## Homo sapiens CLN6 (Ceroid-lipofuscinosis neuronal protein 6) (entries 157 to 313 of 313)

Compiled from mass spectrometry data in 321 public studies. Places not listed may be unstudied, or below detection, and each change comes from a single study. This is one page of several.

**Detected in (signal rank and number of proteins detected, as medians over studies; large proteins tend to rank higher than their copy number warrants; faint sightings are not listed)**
* SW620 cells	rank 4500 of 7200 (2 studies, 3900 to 5000)
* SIG-M5 cells	rank 4000 of 5800 (1 study)
* Huh7 cells	rank 4600 of 7600 (7 studies, 2800 to 5900)
* MM6 cells	rank 4000 of 5900 (1 study)
* hepatic stellate cells	rank 4200 of 6400 (1 study)
* Ewing sarcoma cells	rank 4600 of 7300 (1 study)
* lung adenocarcinoma cells	rank 4500 of 7100 (2 studies, 3600 to 5400)
* LP-1 cells	rank 4900 of 8100 (1 study)
* OV81.2 cells	rank 4600 of 7200 (1 study)
* peripheral blood mononuclear cells	rank 4400 of 6600 (1 study)
* GAMG cells	rank 4700 of 7400 (1 study)
* liver sinusoidal endothelial cells	rank 4500 of 6800 (1 study)
* colorectal cancer organoids	rank 4400 of 6400 (1 study)
* IMR-90 cells	rank 4800 of 7500 (1 study)
* adrenal gland	rank 4400 of 6300 (1 study)
* 293T cells (Homo sapiens with Severe acute respiratory syndrome coronavirus 2)	rank 4800 of 7600 (1 study)
* gastric cancer cell lines	rank 4800 of 7500 (1 study)
* 293T cells	rank 4900 of 7600 (1 study)
* neural stem cells	rank 5100 of 8400 (2 studies, 4200 to 6100)
* MDA-MB-468 cells	rank 5900 of 11000 (1 study)
* dermal fibroblasts	rank 4900 of 7500 (2 studies, 4400 to 5400)
* medulloblastoma	rank 5200 of 8200 (1 study)
* Huh7 cells (Homo sapiens with Severe acute respiratory syndrome coronavirus 2)	rank 5000 of 7600 (1 study)
* trophectoderm-like cells	rank 5300 of 8600 (1 study)
* medulloblastoma tumor	rank 5200 of 8300 (1 study)
* SU.86.86 cells	rank 5200 of 7900 (1 study)
* melanoma	rank 5000 of 7300 (1 study)
* HEK293 Flp-In cells	rank 5300 of 8400 (1 study)
* colorectal tumor	rank 5900 of 10000 (1 study)
* Caco-2 cells (Homo sapiens with Severe acute respiratory syndrome coronavirus 2)	rank 5100 of 7400 (1 study)
* KYSE-270 cells	rank 5500 of 8300 (1 study)
* LS1034 cells	rank 5400 of 7900 (1 study)
* iPSC-derived cardiomyocytes	rank 6600 of 11000 (1 study)
* head and neck squamous cell carcinoma tumor	rank 6400 of 9200 (1 study)

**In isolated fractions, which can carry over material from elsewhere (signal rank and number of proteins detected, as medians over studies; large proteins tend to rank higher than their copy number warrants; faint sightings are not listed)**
* HEK293 cells, polysome fractions 9-10	rank 270 of 2900 (1 study)
* lung adenocarcinoma cell lines, membranes	rank 470 of 2200 (1 study)
* Kelly cells, plasma membrane	rank 600 of 3400 (1 study)
* HEK293 cells, polysome fractions 11-20	rank 540 of 2300 (1 study)
* myeloma plasma cells, cell surface	rank 540 of 2000 (1 study)
* PNT2 cells, membranes	rank 680 of 3000 (1 study)
* NLF cells, plasma membrane	rank 810 of 4300 (1 study)
* NBL-S cells, plasma membrane	rank 920 of 4800 (1 study)
* induced pluripotent stem cells, mitochondria-enriched membranes	rank 770 of 3300 (1 study)
* RPMI 8226 cells, cell surface	rank 800 of 3400 (1 study)
* NGP cells, plasma membrane	rank 1000 of 5500 (1 study)
* AMO-1 cells, cell surface	rank 750 of 2600 (1 study)
* L363 cells, cell surface	rank 800 of 3000 (1 study)
* HEK293T cells, mitochondria	rank 830 of 2900 (1 study)
* A549 cells, early endosomes (Homo sapiens with Influenza A virus)	rank 1400 of 7400 (1 study)
* A549 cells, late endosomes (Homo sapiens with Influenza A virus)	rank 1500 of 7200 (1 study)
* IMR-5 cells, plasma membrane	rank 1200 of 4500 (1 study)
* glioblastoma cells, mitochondria-associated membranes	rank 1600 of 7500 (1 study)
* neuroblastoma xenograft, plasma membrane	rank 1200 of 4300 (1 study)

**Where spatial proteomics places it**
* endoplasmic reticulum	U2OS cells, HEK293 cells
* nucleoplasm (UniProt gives endoplasmic reticulum)	HEK293 cells
* mitochondrion (UniProt gives endoplasmic reticulum)	SGBS adipocytes

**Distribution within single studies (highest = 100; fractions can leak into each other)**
* BEL-1 cells cell surface 100, KOPN-8 cells cell surface 54, TOM-1 cells cell surface 50, BV-173 cells cell surface 38, down to RS4;11 cells cell surface 19
* HL-60 cells 100, ML-2 cells 88, U-937 cells 70, THP-1 cells 52, down to OCI-AML5 cells 18
* COG-LL-394h cells 100, ALL-SIL cells 98, P12-ICHIKAWA cells 85, NALL-1 cells 85, down to SUP-B15 cells 24
* PNT2 cells membranes 100, SK-BR-3 cells membranes 55, Caco-2 cells membranes 26
* HuH-6 cells 100, PLC/PRF/5 cells 82, HuH-1 cells 54, Huh7 cells 46, down to SNU-387 cells 9
* Jurkat cells 100, LPS141 cells 52, MCF7 cells 46, K562 cells 31, down to BLM cells 10
* Huh-6 cells 100, PLC/PRF/5 cells 82, HuH-1 cells 55, Huh7 cells 46, down to SNU-387 cells 9
* fractions of HEK293T cells: REEP5-positive ER membrane vesicles 100, microsomes 28, whole 23
* fractions of MDA-MB-231 cells: large extracellular vesicles 100, motile vesicles 67, blebbisomes 62, small extracellular vesicles 2

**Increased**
* 22Rv1 prostate cancer cells vs benign RWPE-1 cells, both in MEM — human 22Rv1 prostate cancer cells vs human RWPE-1 benign prostate epithelial cells — 2.1× (n=3)
* TGS1 knockdown vs control shRNA — human acute myeloid leukaemia cells — 2.6× (n=3)
* development group (neonates and infants) vs children and adults — brain microvessels isolated from post-mortem human cortex — 1.6× (n=10)
* HCMV infection (72 h) vs mock, in ZAP knockout cells — human HFF-1 foreskin fibroblasts — 1.7× (n=4)
* narciclasine (24 h) vs DMSO — human HMC3 microglial cells — 2.8× (n=3)
* Torin2 (24 h) vs DMSO — human HMC3 microglial cells — 2.4× (n=3)
* iPSC 201B7 vs parental dermal fibroblasts — human induced pluripotent stem cells 201B7 vs human dermal fibroblasts HDF1388 in culture — 3× (n=3)
* activation for 6 h vs unstimulated — human Jurkat T cells — 1.6× (n=3)
* hepatocellular carcinoma tumor vs adjacent non-tumorous liver — immune cell-depleted cell pellets (tumor, hepatocyte and stromal cells) from liver tissue of patients with hepatocellular carcinoma — 1.8× (n=29)
* LNCaP prostate cancer cells vs benign RWPE-1 cells, both in MEM — human LNCaP prostate cancer cells vs human RWPE-1 benign prostate epithelial cells — 1.7× (n=3)
* signet ring carcinoma cells vs non-cancerous epithelial cells — laser-microdissected cells from formalin-fixed prostate tissue of a patient with signet ring cell carcinoma — 2.3× (n=3)
* enlarged cells vs contact-inhibited cells, both in palbociclib for 6 days — human RPE1 cells arrested in G1 with palbociclib — 1.8× (n=3)
* retinoic acid in 10% FBS for 6 days vs undifferentiated — human SH-SY5Y neuroblastoma cells — 5.1× (n=3)

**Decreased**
* metabolite adjuvants vs without adjuvants — human BE(2)-C neuroblastoma cells — 1.6× (n=3)
* 24 h after induction vs uninduced, both DMSO vehicle — chromatin fraction of human BLaER1 cells — quantified only in 0 h DMSO (n=3)
* cortical organoids (IDMA medium) vs undifferentiated iPSCs — 10-week cortical organoids differentiated from human induced pluripotent stem cells vs human induced pluripotent stem cells (UCLiOO017-A-1 line) — quantified only in iPSC (n=3)
* 14 days of differentiation (PBS) vs undifferentiated — human neural stem cells differentiated in culture for 14 days vs human neural stem cells in culture — 2.3× (n=3)
* 5 µM FRB44 vs untreated — patient-derived GNS166 glioma stem cells cultured as adherent neural stem cell cultures — 1.7× (n=4)
* 5 µM FRB56 vs untreated — patient-derived GNS166 glioma stem cells cultured as adherent neural stem cell cultures — 2× (n=4)
* IFNα2a vs untreated, in USP18 knockout — human HAP1 cells — quantified only in KO (n=3)
* auxin-induced UPF1 depletion (24 h) vs DMSO — human HCT116 cells with auxin-inducible degron-tagged UPF1 — 1.6× (n=4)
* formalin fixation vs fresh-frozen, 120 min heat incubation — human HEK293 cells — 8.6× (n=4)
* chronic heat stress 39 °C for 4 days vs 37 °C, wild type — human HEK293T cells — 1.8× (n=3)
* chronic heat stress 39 °C for 4 days vs 37 °C, Hsp90α knockout — human HEK293T cells — 1.8× (n=3)
* chronic heat stress 39 °C for 4 days vs 37 °C, Hsp90β knockout — human HEK293T cells — 1.7× (n=3)
* venetoclax-azacitidine resistant subline vs parental — human HL-60 acute myeloid leukemia cells — 3.2× (n=4)
* 25 µM mitragynine (24 h) vs DMSO vehicle — human HT-29 colorectal adenocarcinoma cells — 1.9× (n=5)
* induced hepatocytes vs iPSCs, both control — induced hepatocytes differentiated from human iPSCs in culture vs human induced pluripotent stem cells — 5.9× (n=5)
* iPSC-derived endothelial cells (day 21) vs undifferentiated iPSCs — human iPSC-derived endothelial cells vs human induced pluripotent stem cells — 2.3× (n=3)
* day 17 of differentiation vs day 0 — human induced pluripotent stem cells differentiated into keratinocytes in culture — 1.6× (n=5)
* RNF19B activation vs non-targeting control, both after CTL019 CAR-T cells — human JeKo-1 mantle cell lymphoma cells with CRISPR activation — 1.6× (n=3)
* chronic BRAF-inhibitor resistant vs parental, both DMSO-treated — human K029A melanoma cells — 1.8× (n=3)
* CL1-5 cell line vs CL1-0 cell line — membrane proteins from human lung adenocarcinoma cell lines — 2.7× (n=3)
* doxycycline-induced EWSR1-FLI1 knockdown vs untreated — human MHH-ES-1 Ewing sarcoma cells with doxycycline-inducible EWSR1-FLI1 shRNA — 2× (n=3)
* day 18 vs day 0 of neuronal induction, 2D culture — human ReNcell neural stem cells differentiated into neurons — 1.6× (n=2)
* 12 h after enzymatic dissociation vs undissociated monolayer — human induced pluripotent stem cell-derived retinal pigment epithelium monolayers — 1.4× (n=3)
* 10 µM TBBPS vs DMSO (4 days) — in vitro differentiated human SGBS adipocytes — 1.5× (n=4)
* SW620 vs SW480 cells — human SW620 colorectal adenocarcinoma cells vs human SW480 colorectal adenocarcinoma cells — 1.5× (n=3)
* temozolomide for 10 days vs untreated — human U251 glioblastoma cells under continuous temozolomide treatment — 1.9× (n=5)
* H2O2 (20 min) vs untreated — chromatin fraction of human U2OS cells — 3.4× (n=4)
* H2O2 (60 min) vs untreated — chromatin fraction of human U2OS cells — 4× (n=4)

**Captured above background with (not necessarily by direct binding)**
* StcE E447D pull-down vs unenriched lysate — StcE E447D mucin pull-downs from human Capan-2 pancreatic cancer cell lysate vs human Capan-2 pancreatic cancer cell lysate — 39× (n=3)
* x-alk-IAA probe with UV vs DMSO vehicle — neutravidin pull-downs of clicked probe-labeled proteins from human epithelial cancer cells — 69× (n=4)
* PIH1D1 BioID vs EGFP BioID, with FBS — streptavidin pull-downs of BioID-labelled proteins from human Flp-In T-REx 293 cells — 2.9× (n=3)
* RPAP3 BioID vs EGFP BioID, with FBS — streptavidin pull-downs of BioID-labelled proteins from human Flp-In T-REx 293 cells — 5.7× (n=3)
* RPAP3 BioID vs EGFP BioID, starvation — streptavidin pull-downs of BioID-labelled proteins from human Flp-In T-REx 293 cells — 3.4× (n=3)
* GFP-METTL9 pull-down vs GFP alone — GFP-Trap pull-downs from human HEK-293 T-REx Flp-In cells — quantified only in GFP-METTL9 (n=3)
* wild-type iRhom2-3xHA pull-down vs GFP control — anti-HA immunoprecipitates from human HEK293 cells stably expressing GFP or HA-tagged mouse iRhom2 — quantified only in wild-type iRhom2 (n=3)
* SLC6A8 wild-type pull-down vs GFP alone — Strep-Tactin pull-downs from human HEK293 Jump-In cells expressing Strep-HA tagged bait — quantified only in SLC6A8 WT (n=2)
* TurboID-TMEM192 vs cytosolic TurboID-NES, both after starvation and replenishment — streptavidin pull-downs of biotinylated proteins from human Flp-In T-REx 293 cells expressing TurboID fusions — quantified only in TMEM192 replenished (n=3)
* ARL6IP1-FAM134B heterodimer (V1-ARL6IP1/V2-FAM134B) pull-down vs Venus control — GFP-Trap pull-downs from human HEK293T cells transiently expressing split-Venus constructs — quantified only in Heterodimer (n=3)
* FAM134B BiCAP pull-down vs control vector pull-down — anti-GFP BiCAP pull-downs from human HEK293T cells co-expressing V1 and V2 constructs — 2.7× (n=3)
* FAM134B BiCAP pull-down vs control vector pull-down, both with Torin 1 — anti-GFP BiCAP pull-downs from human HEK293T cells co-expressing V1 and V2 constructs — 2.8× (n=3)
* Af1521 beads vs empty beads, with macrodomain 1 mutant PARP14 expressed — Af1521 macrodomain pull-downs from human HEK293T cells expressing YFP-PARP14 vs empty control-bead pull-downs from human HEK293T cells expressing YFP-PARP14 — quantified only in MD1 Af1521 (n=5, technical repeats)
* ER-tag anti-HA IP vs control-tag IP — human HEK293T cells expressing EMC3-mScarlet epitope-tag constructs — quantified only in ER IP (n=3)
* ATG7(2) pull-down vs empty vector pull-down — anti-FLAG pull-downs from human Huh7 cells — 3.2× (n=3)
* ATG7(2) pull-down vs uninduced control pull-down — anti-FLAG pull-downs from human Huh7 cells — 4.3× (n=3)
* mEGFP-SEC22B pull-down vs mEGFP alone pull-down — GFP-Trap pull-downs from lentivirally transduced human HUVECs — 19× (n=3)
* D-DAM21 pull-down vs L-DAM21 pull-down — streptavidin pull-downs with biotinylated monobodies from human K562 cell lysate — quantified only in D-DAM21 (n=3)
* Flag-UBL3 pull-down vs Flag empty vector — anti-FLAG pull-downs from human MDA-MB-231 cells — quantified only in Flag-UBL3 (n=3)
* NDP52 IP vs control IP, both irradiated — human Group 3 medulloblastoma cells — 2.4× (n=3)
* surface biotinylation pull-down vs non-biotinylated control — KMT2A-rearranged B-cell precursor acute lymphoblastic leukemia patient-derived xenograft cells isolated from spleens of NSG mice — quantified only in Biotinylated (n=11)
* miniTurbo-mCherry-p62 proximity labelling vs mCherry-p62 without miniTurbo — streptavidin pull-downs of biotinylated proteins from human RPE1 cells stably expressing mCherry-p62 — 2.5× (n=4)

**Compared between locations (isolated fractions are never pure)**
* FOXJ1-positive vs FOXJ1-negative epithelium — laser-microdissected epithelial cells from human fallopian tube lesions and high-grade serous carcinoma — 1.7× lower (n=25)
* MoVes vs small EVs — extracellular vesicles from human MDA-MB-231 breast cancer cells — 36× higher (n=3)

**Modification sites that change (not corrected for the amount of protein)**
* S23 phosphorylation (Q9NWW5): 10% serum (10 min) vs untreated — human DLD-1 cells — 1.7× lower (n=4)
* S23 phosphorylation (Q9NWW5): glucagon vs vehicle — human hepatocellular carcinoma cells, phosphopeptide-enriched — 3.8× higher (n=4)
* S23 phosphorylation (Q9NWW5): 10% serum (10 min) vs untreated — human ML-1 cells — 2.8× lower (n=4)
* S23 phosphorylation (Q9NWW5): DYRK1A(WT)-SFB overexpression vs parental — human RPE-1 retinal pigment epithelial cells — 2.1× lower (n=4)
* S23 phosphorylation (Q9NWW5): kinase-dead DYRK1A(K188R)-SFB vs wild-type DYRK1A-SFB overexpression — human RPE-1 retinal pigment epithelial cells — 1.6× higher (n=4)
* S31 phosphorylation (Q9NWW5): SARS-CoV-2 infection (24 h) vs mock — human A549-ACE2 cells — 9.7× higher (n=3)
* S31 phosphorylation (Q9NWW5): 30 min anti-IgM stimulation vs unstimulated, both with DMSO solvent — human BL-2 Burkitt lymphoma cells — 2.4× higher (n=2)
* S31 phosphorylation (Q9NWW5): CRP-XL (10 µg/ml, 5 min) vs resting — washed blood platelets from healthy adult volunteers — 2.5× higher (n=5)
* S31 phosphorylation (Q9NWW5): VEGFA (5 min) vs untreated — human coronary artery endothelial cells in culture — 3.4× higher (n=4)
* S31 phosphorylation (Q9NWW5): VEGFA (15 min) vs untreated — human coronary artery endothelial cells in culture — 3.3× higher (n=4)
* S31 phosphorylation (Q9NWW5): MRTX1257 (24 h) vs DMSO — human NCI-H358 lung cancer cells — 1.8× lower (n=4)
* S31 phosphorylation (Q9NWW5): MRTX1257 (72 h) vs DMSO — human NCI-H358 lung cancer cells — 1.8× lower (n=4)
* S31 phosphorylation (Q9NWW5): 10% serum (10 min) vs untreated — human HaCaT cells — 2.1× higher (n=4)
* S31 phosphorylation (Q9NWW5): activation for 15 min vs unstimulated — human Jurkat T cells — 3.6× higher (n=3)
* S31 phosphorylation (Q9NWW5): activation for 6 h vs unstimulated — human Jurkat T cells — 5.2× higher (n=3)
* S31 phosphorylation (Q9NWW5): activation for 18 h vs unstimulated — human Jurkat T cells — 5.5× higher (n=3)
* S31 phosphorylation (Q9NWW5): vvDD-IL2 vaccinia virus infection vs mock — human PANC-1 pancreatic carcinoma cells — 1.6× lower (n=4)
* S31 phosphorylation (Q9NWW5): DYRK1B-SFB overexpression (doxycycline, 36 h) vs DYRK1B control line — human RPE1 epithelial cells — 2× higher (n=2)
* S31 phosphorylation (Q9NWW5): SCF (30 min) vs untreated — human skin-derived mast cells cultured from skin — 2.9× higher (n=3)
* S31 phosphorylation (Q9NWW5): SCF (8 min) vs untreated — human skin-derived mast cells cultured from skin — 6.2× higher (n=3)
* S31 phosphorylation (Q9NWW5): SCF (30 min) vs untreated — human skin-derived mast cells cultured from foreskin tissue — 2.9× higher (n=3)
* S31 phosphorylation (Q9NWW5): MRTX1257 (24 h) vs DMSO — human SW837 colorectal cancer cells — 1.6× lower (n=4)
* S31 phosphorylation (Q9NWW5): MRTX1257 (72 h) vs DMSO — human SW837 colorectal cancer cells — 1.7× lower (n=4)
* S31 phosphorylation (Q9NWW5): 10 µM L41 (72 h) vs untreated — human U251 glioblastoma cells — 1.7× lower (n=4)
* S31 phosphorylation (Q9NWW5): 10 µM ALGERNON (72 h) vs untreated — human U251 glioblastoma cells — 1.5× higher (n=4)
* S33 phosphorylation (Q9NWW5): 30 min anti-IgM stimulation vs unstimulated, both with DMSO solvent — human BL-2 Burkitt lymphoma cells — 3.5× higher (n=2)
* S33 phosphorylation (Q9NWW5): 14H SGK inhibitor vs DMSO, both with IGF1 — human HEK293 cells — 1.5× higher (n=3)